## GNG8, Guanine nucleotide-binding protein G(I)/G(S)/G(O) subunit gamma-8, Homo sapiens

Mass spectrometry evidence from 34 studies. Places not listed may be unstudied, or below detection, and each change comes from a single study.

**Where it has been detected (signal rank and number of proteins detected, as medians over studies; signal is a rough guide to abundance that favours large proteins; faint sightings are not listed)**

- SH-SY5Y cells [rank 820 of 6500 (9 studies, middle half 640 to 1800)]
- WaGa cells (Homo sapiens with Merkel cell polyomavirus) [rank 660 of 4200 (1 study)]
- MKL-1 cells (Homo sapiens with Merkel cell polyomavirus) [rank 900 of 3900 (1 study)]
- PeTa cells [rank 1100 of 3700 (1 study)]
- CD4+ CAR-T cells [rank 1500 of 5100 (1 study)]
- induced neurons [rank 1900 of 7600 (1 study)]
- HEL92.1.7 cells [rank 2200 of 5800 (1 study)]
- CD8+ T cells [rank 1700 of 2900 (1 study)]
- SK-N-SH cells [rank 1900 of 3300 (1 study)]
- SK-N-SH cells (Homo sapiens with Japanese encephalitis virus) [rank 1900 of 3200 (1 study)]
- frontal lobe [rank 1900 of 3000 (1 study)]
- SK-N-SH cells (Homo sapiens with West Nile virus) [rank 2200 of 3200 (1 study)]
- HEL cells [rank 3000 of 5500 (1 study)]
- lentoid bodies [rank 4400 of 8700 (1 study)]
- CD8+ CAR-T cells [rank 4000 of 6400 (1 study)]
- iPSC-derived neurons [rank 4300 of 6800 (2 studies, 4000 to 4600)]
- A2780 cells [rank 5100 of 7300 (1 study)]
- Merkel cell carcinoma xenograft tumor (Homo sapiens with Mus musculus) [rank 6900 of 11000 (1 study)]

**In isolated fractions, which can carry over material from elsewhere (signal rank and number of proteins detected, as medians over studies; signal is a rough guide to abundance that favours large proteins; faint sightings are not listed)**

- neuroblastoma xenograft, plasma membrane [rank 960 of 4400 (1 study)]
- NGP cells, plasma membrane [rank 1300 of 5500 (1 study)]
- NBL-S cells, plasma membrane [rank 1400 of 4800 (1 study)]

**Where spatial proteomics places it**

- plasma membrane [iNeurons]

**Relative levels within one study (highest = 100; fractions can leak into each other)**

- COG-LL-356h cells 100, TMD5 cells 54, HAL-01 cells 18, LC4-1 cells 15, down to COG-LL-319h cells 8
- SK-N-AS cells 100

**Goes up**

- patient-derived GNS166 glioma stem cells cultured as adherent neural stem cell cultures | 5 µM FRB44 vs untreated | quantified only in FRB44 (n=4)
- patient-derived GNS166 glioma stem cells cultured as adherent neural stem cell cultures | 5 µM FRB56 vs untreated | quantified only in FRB56 (n=4)
- CD34-positive hematopoietic stem cells from mobilized peripheral blood of healthy donors, expanded in vitro | 14 days on 2D polystyrene vs day 0 | 4.7× (n=4)
- human iPSC-derived cells carrying doxycycline-inducible NGN2, cultured feeder-free | day 7 of neuronal induction vs undifferentiated iPSCs | quantified only in Day 7 neurons (n=3)
- human iPSC-derived cells carrying doxycycline-inducible NGN2, cultured feeder-free | day 14 of neuronal induction vs undifferentiated iPSCs | quantified only in Day 14 neurons (n=3)
- human KOLF2.1J iPSCs differentiated into neurons in culture | day 7 of neuronal differentiation vs undifferentiated iPSCs | 16× (n=5)
- human KOLF2.1J iPSCs differentiated into neurons in culture | day 10 of neuronal differentiation vs undifferentiated iPSCs | 12× (n=5)
- human NGN3-inducible iPSC-derived neurons (NGN3m line) differentiated in culture | day 5 vs day 0 of doxycycline-induced NGN3 differentiation | quantified only in Day 5 (n=3)
- human NGN3-inducible iPSC-derived neurons (NGN3m line) differentiated in culture | day 5 vs day 3 of doxycycline-induced NGN3 differentiation | 11× (n=3)
- human MKL-1 Merkel cell carcinoma cells | TA shRNA knockdown vs wild type (10 days) | 1.7× (n=3)
- cell surface proteins of human SH-SY5Y cells | sacsin knockout vs wild type | 2.8× (n=3)
- human SH-SY5Y neuroblastoma cells | retinoic acid in 10% FBS for 6 days vs undifferentiated | 7.5× (n=3)
- human SH-SY5Y neuroblastoma cells | retinoic acid then retinoic acid plus TPA in 10% FBS for 6 days vs undifferentiated | 5.3× (n=3)
- human SH-SY5Y neuroblastoma cells | retinoic acid in 3% FBS for 6 days vs undifferentiated | 7.8× (n=3)
- human SH-SY5Y neuroblastoma cells | retinoic acid then retinoic acid plus TPA in 3% FBS for 6 days vs undifferentiated | 4× (n=3)
- human TOV-112D ovarian cancer cells treated with transfection reagent | tRNALeu(TAA) transfection vs no tRNA, both with 100 nM camptothecin | 1.7× (n=3)
- human WERI-RB1 retinoblastoma cells | etoposide-resistant WERI-ETOR vs parental WERI-RB1 | 2.8× (n=5)

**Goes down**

- human SH-SY5Y neuroblastoma cells | heterozygous USP7 knockout vs wild type, undifferentiated | 3× (n=3)

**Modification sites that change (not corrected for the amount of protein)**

- S2 phosphorylation (Q9UK08): human HMEC-1 microvascular endothelial cells | calcium ionophore-derived EVs (30 min) vs PBS | 1.7× higher (n=3)